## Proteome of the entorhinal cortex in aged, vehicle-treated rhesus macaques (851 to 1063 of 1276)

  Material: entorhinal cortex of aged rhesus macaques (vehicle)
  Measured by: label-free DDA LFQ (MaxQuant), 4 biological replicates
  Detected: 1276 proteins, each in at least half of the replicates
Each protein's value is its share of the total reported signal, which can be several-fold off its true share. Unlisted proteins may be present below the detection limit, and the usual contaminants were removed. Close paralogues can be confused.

Calcium/calmodulin-dependent protein kinase type IV (CAMK4): 120 ppm; Heme oxygenase (HMOX2): 120 ppm; Guanine nucleotide-binding protein subunit alpha (GNA11): 120 ppm; Vesicle-trafficking protein SEC22b (SEC22B): 120 ppm; Protein FAM162A (FAM162A): 120 ppm; 3-hydroxyisobutyrate dehydrogenase (HIBADH): 120 ppm; Proteasome subunit alpha type (PSMA4): 120 ppm; Plastin-3 (PLS3): 120 ppm; Saccharopine dehydrogenase-like oxidoreductase (SCCPDH): 120 ppm; DIRAS family GTPase 2 (DIRAS2): 120 ppm; Xaa-Pro aminopeptidase 1 (XPNPEP1): 120 ppm; 26S proteasome non-ATPase regulatory subunit 2 (PSMD2): 120 ppm; Signal transducing adapter molecule 1 (STAM): 120 ppm; Actinin alpha 1 (ACTN1): 120 ppm; calcium/calmodulin-dependent protein kinase (CAMK1D): 120 ppm; GrpE protein homolog (GRPEL1): 120 ppm; Succinate dehydrogenase complex assembly factor 4 (SMAP1): 120 ppm.
26S proteasome regulatory subunit 6A (PSMC3): 110 ppm; Hepatocyte growth factor-regulated tyrosine kinase substrate (HGS): 110 ppm; Acyl-coenzyme A thioesterase 13 (ACOT13): 110 ppm; Prostaglandin E synthase 3 (PTGES3): 110 ppm; Dynactin subunit 1 (DCTN1): 110 ppm; Casein kinase II subunit alpha (CSNK2A1): 110 ppm; Proteasome subunit alpha type (PSMA6): 110 ppm; Galectin (LGALSL): 110 ppm; Leucine-rich repeat-containing protein 57 (LRRC57): 110 ppm; Isoamyl acetate-hydrolyzing esterase 1 homolog (IAH1): 110 ppm; NAD(P)H dehydrogenase [quinone] 1 (NQO1): 110 ppm; Proteasome 26S subunit, ATPase 6 (PSMC6): 110 ppm; Isocitrate dehydrogenase [NADP] (IDH1): 110 ppm; Oxysterol-binding protein (OSBPL1A): 110 ppm; Hydroxysteroid dehydrogenase-like protein 2 (HSDL2): 110 ppm; Discs large MAGUK scaffold protein 2 (DLG2): 110 ppm; GIT ArfGAP 1 (GIT1): 110 ppm.
Complement C3 (C3): 110 ppm; ATP-dependent (S)-NAD(P)H-hydrate dehydratase (NAXD): 110 ppm; Adenylate kinase isoenzyme 5 (AK5): 110 ppm; Wiskott-Aldrich syndrome protein family member (WASF1): 110 ppm; Coronin (CORO1B): 110 ppm; N-acylneuraminate cytidylyltransferase (CMAS): 110 ppm; Heat shock 70 kDa protein 4L (HSPA4L): 110 ppm; Heat shock protein 75 kDa, mitochondrial (TRAP1): 110 ppm; 26S proteasome regulatory subunit 4 (PSMC1): 110 ppm; RNA-splicing ligase RtcB homolog (RTCB): 110 ppm; TOM1-like protein 2 isoform 3 (TOM1L2): 110 ppm; Xaa-Pro dipeptidase (PEPD): 110 ppm; Succinate--CoA ligase [GDP-forming] subunit beta, mitochondrial (SUCLG2): 110 ppm; Thioredoxin reductase 1, cytoplasmic (TXNRD1): 110 ppm; COP9 signalosome complex subunit 4 (COPS4): 110 ppm; Polyadenylate-binding protein (PABPC1): 110 ppm; Proteasome subunit beta (PSMB5): 110 ppm.
Serpin family B member 1 (SERPINB1): 110 ppm; Adenosine 5'-monophosphoramidase HINT3 (HINT3): 110 ppm; Phosphatidate cytidylyltransferase (CDS2): 110 ppm; Cytoplasmic aconitate hydratase (ACO1): 110 ppm; Matrin-3 (MATR3): 110 ppm; UBX domain-containing protein 6 (UBXN6): 110 ppm; Growth arrest specific 7 (GAS7): 110 ppm; Serine/threonine-protein phosphatase 2A 56 kDa regulatory subunit (PPP2R5D): 110 ppm; inorganic diphosphatase (PPA2): 100 ppm; Dynein light chain (DYNLL1): 100 ppm; Ras-related protein Rab-21 (RAB21): 100 ppm; Biliverdin reductase A (BLVRA): 100 ppm; Leucine-rich repeat-containing protein 59 (LRRC59): 100 ppm; Bifunctional purine biosynthesis protein ATIC (ATIC): 100 ppm; Dematin (DMTN): 100 ppm; Proteasome subunit alpha type (PSMA2): 100 ppm; Chloride intracellular channel protein (CLIC4): 100 ppm.
glutathione transferase (GSTA4): 100 ppm; 26S proteasome non-ATPase regulatory subunit 6 (PSMD6): 100 ppm; F-box protein 2 (FBXO2): 100 ppm; CYFIP related Rac1 interactor A (CYRIA): 100 ppm; Endonuclease domain containing 1 (ENDOD1): 100 ppm; AP complex subunit beta (AP1B1): 100 ppm; Proteasome subunit beta (PSMB4): 100 ppm; Brain enriched myelin associated protein 1 (BCAS1): 100 ppm; Microtubule-associated protein RP/EB family member 1 (MAPRE1): 100 ppm; Sorting nexin-1 (SNX1): 100 ppm; Bassoon presynaptic cytomatrix protein (BSN): 100 ppm; Kynurenine--oxoglutarate transaminase 3 (KYAT3): 100 ppm; Protein lin-7 homolog (LIN7A): 100 ppm; DNA repair nuclease/redox regulator APEX1 (APEX1): 100 ppm; Transthyretin (TTR): 100 ppm; Prefoldin subunit 3 (VBP1): 100 ppm; CDV3 homolog (CDV3): 100 ppm.
COP9 signalosome complex subunit 3 (COPS3): 100 ppm; 5'-3' exonuclease PLD3 (PLD3): 100 ppm; Probable ATP-dependent RNA helicase DDX6 (DDX6): 100 ppm; CD166 antigen (ALCAM): 100 ppm; Contactin associated protein 2 (CNTNAP2): 100 ppm; E3 ubiquitin-protein ligase HUWE1 (HUWE1): 100 ppm; Neural cell adhesion molecule L1-like protein (CHL1): 100 ppm; Proteasome subunit beta (PSMB2): 100 ppm; Glyoxylate reductase/hydroxypyruvate reductase (GRHPR): 99 ppm; Purine rich element binding protein B (PURB): 99 ppm; EH domain-containing protein 1 (EHD1): 99 ppm; Calponin (CNN3): 99 ppm; G protein regulated inducer of neurite outgrowth 1 (GPRIN1): 98 ppm; Neuronal pentraxin-1 (NPTX1): 98 ppm; UDP-N-acetylglucosamine--peptide N-acetylglucosaminyltransferase 110 kDa subunit (OGT): 98 ppm; Proteasome subunit alpha type (PSMA3): 98 ppm; Prolyl endopeptidase (PREPL): 97 ppm.
Peptidyl-prolyl cis-trans isomerase (PPIL1): 97 ppm; NmrA-like family domain-containing protein 1 (NMRAL1): 97 ppm; ERO1-like protein alpha (ERO1A): 97 ppm; Bifunctional epoxide hydrolase 2 (EPHX2): 96 ppm; Apoptosis-inducing factor 1, mitochondrial (AIFM1): 96 ppm; Tubulin alpha chain (TUBA8): 96 ppm; A-kinase anchoring protein 5 (AKAP5): 96 ppm; Voltage-gated potassium channel subunit beta-1 (KCNAB2): 95 ppm; Solute carrier family 24 member 2 (SLC24A2): 95 ppm; Plectin (PLEC): 94 ppm; D-dopachrome decarboxylase (DDT): 94 ppm; Hypoxia up-regulated protein 1 (HYOU1): 94 ppm; Pyridoxal phosphate homeostasis protein (ERLIN2): 94 ppm; Leucine rich repeat and Ig domain containing 1 (LINGO1): 94 ppm; SH3-containing GRB2-like protein 3-interacting protein 1 (SGIP1): 93 ppm; NADH dehydrogenase [ubiquinone] iron-sulfur protein 2, mitochondrial (LOC721639): 93 ppm; Guanine nucleotide-binding protein-like 1 (GNL1): 93 ppm.
Receptor expression-enhancing protein (REEP2): 93 ppm; VPS26, retromer complex component A (VPS26A): 93 ppm; non-specific serine/threonine protein kinase (MINK1): 93 ppm; Low molecular weight phosphotyrosine protein phosphatase (ACP1): 92 ppm; Programmed cell death protein 5 (PDCD5): 92 ppm; Leukotriene A(4) hydrolase (LTA4H): 92 ppm; Small glutamine-rich tetratricopeptide repeat-containing protein alpha (SGTA): 92 ppm; Heterogeneous nuclear ribonucleoprotein D-like (HNRNPDL): 92 ppm; 3-ketoacyl-CoA thiolase, mitochondrial (ACAA2): 92 ppm; Acid ceramidase (ASAH1): 91 ppm; 3-hydroxyisobutyryl-CoA hydrolase (HIBCH): 91 ppm; Aspartoacylase (ASPA): 91 ppm; Transcription factor A, mitochondrial (TFAM): 91 ppm; Importin-5 (IPO5): 91 ppm; Large ribosomal subunit protein P2 (RPLP2): 91 ppm; Dmx like 2 (DMXL2): 91 ppm; Aspartate--tRNA ligase, cytoplasmic (DARS1): 90 ppm.
Neurexin-3 (NRXN3): 90 ppm; 26S proteasome non-ATPase regulatory subunit 7 (PSMD7): 89 ppm; GPD1: 89 ppm; Very-long-chain (3R)-3-hydroxyacyl-CoA dehydratase (HACD3): 89 ppm; N-acetylneuraminate-9-phosphate synthase (NANS): 89 ppm; Kynurenine--oxoglutarate transaminase 1 (LOC717142): 89 ppm; Short/branched chain specific acyl-CoA dehydrogenase, mitochondrial (ACADSB): 89 ppm; Mitochondrial import receptor subunit TOM22 homolog (TOMM22): 89 ppm; Dynein light intermediate chain (DYNC1LI1): 89 ppm; COP9 signalosome complex subunit 2 (COPS2): 88 ppm; Leucine-rich glioma-inactivated protein 1 (LGI1): 88 ppm; DNA damage-binding protein 1 (DDB1): 88 ppm; ACSL6: 88 ppm; Serpin family B member 9 (SERPINB9): 88 ppm; Single-stranded DNA-binding protein, mitochondrial (SSBP1): 87 ppm; Dipeptidyl peptidase like 10 (DPP10): 87 ppm; Phospholysine phosphohistidine inorganic pyrophosphate phosphatase (LHPP): 87 ppm.
NDRG family member 3 (NDRG3): 87 ppm; NPTXR: 87 ppm; Disks large homolog 1 (DLG1): 87 ppm; 26S proteasome non-ATPase regulatory subunit 3 (PSMD3): 86 ppm; COP9 signalosome complex subunit 8 (COPS8): 86 ppm; BAR/IMD domain-containing adapter protein 2 (BAIAP2): 86 ppm; DnaJ homolog subfamily A member 1 (DNAJA1): 86 ppm; ACY1: 86 ppm; 26S proteasome regulatory subunit 8 (PSMC5): 86 ppm; H1.2 linker histone, cluster member (H1-2): 86 ppm; V-type proton ATPase subunit G (ATP6V1G1): 86 ppm; Sulfotransferase (SULT4A1): 86 ppm; Histone H2B (H2BC17): 86 ppm; Gamma-aminobutyric acid receptor subunit alpha-1 (GABRA1): 86 ppm; Probable proton-coupled zinc antiporter SLC30A3 (SLC30A3): 85 ppm; Proteasome subunit beta (PSMB7): 85 ppm; small monomeric GTPase (RAB8B): 85 ppm.
ADAM metallopeptidase domain 23 (ADAM23): 84 ppm; N-terminal EF-hand calcium-binding protein 1 (NECAB1): 84 ppm; COP9 signalosome complex subunit 6 (COPS6): 84 ppm; Regucalcin (RGN): 84 ppm; calcium/calmodulin-dependent protein kinase (CAMKK1): 84 ppm; Multifunctional fusion protein (ALDH4A1): 83 ppm; G protein subunit alpha 13 (GNA13): 83 ppm; Charged multivesicular body protein 5 (CHMP5): 82 ppm; Prefoldin subunit 6 (PFDN6): 82 ppm; Bleomycin hydrolase (BLMH): 82 ppm; Proteasome subunit beta (PSMB3): 82 ppm; Prefoldin subunit 5 (PFDN5): 81 ppm; Nebulette (NEBL): 81 ppm; Glycerol-3-phosphate phosphatase (PGP): 81 ppm; small monomeric GTPase (SAR1A): 81 ppm; peptidylprolyl isomerase (FKBP3): 80 ppm; Protein S100-A10 (S100A10): 80 ppm.
PDGFA associated protein 1 (PDAP1): 80 ppm; 26S proteasome non-ATPase regulatory subunit 4 (PSMD4): 80 ppm; Phosphoribosyl pyrophosphate synthase-associated protein 2 (PRPSAP2): 80 ppm; Armadillo repeat-containing protein 10 (ARMC10): 80 ppm; Glutathione synthetase (GSS): 80 ppm; 26S proteasome regulatory subunit 7 (PSMC2): 80 ppm; Rho-associated protein kinase 2 (ROCK2): 80 ppm; FERM domain containing kindlin 2 (FERMT2): 79 ppm; Perilipin (PLIN3): 79 ppm; Glutamate receptor (GRIA2): 79 ppm; Sepiapterin reductase (SPR): 79 ppm; Monoglyceride lipase (MGLL): 78 ppm; Phosphodiesterase (PDE1B): 78 ppm; Liprin-alpha-3 (PPFIA3): 78 ppm; Receptor-type tyrosine-protein phosphatase S (PTPRS): 78 ppm; Phosphopentomutase (PGM2): 78 ppm; Eukaryotic translation initiation factor 4E (EIF4E): 77 ppm.
Isovaleryl-CoA dehydrogenase, mitochondrial (IVD): 77 ppm; Small ribosomal subunit protein uS2 (LOC106996346): 77 ppm; calcium/calmodulin-dependent protein kinase (CAMK2G): 77 ppm; D-beta-hydroxybutyrate dehydrogenase, mitochondrial (BDH1): 77 ppm; ELAV-like protein (ELAVL4): 77 ppm; Coronin (CORO1C): 77 ppm; Thioredoxin related transmembrane protein 4 (TMX4): 76 ppm; Caskin-1 (CASKIN1): 76 ppm; Endophilin-B1 (SH3GLB1): 76 ppm.